Aedes aegypti 5577354 Cysteinylglycine-S-conjugate dipeptidase [Q17P99]

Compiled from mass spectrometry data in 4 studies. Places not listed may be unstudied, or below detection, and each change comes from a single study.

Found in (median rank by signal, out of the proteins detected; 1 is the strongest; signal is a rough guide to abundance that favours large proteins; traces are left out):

- embryo (Aedes aegypti with Wolbachia pipientis): #170 of 1000 (1 study)
- midgut: #300 of 2900 (1 study)
- testis (Aedes aegypti with Wolbachia pipientis): #410 of 2400 (1 study)
- adult female: #230 of 450 (1 study)
- larva: #380 of 860 (1 study)
- Aag-2 cells: #790 of 1400 (1 study)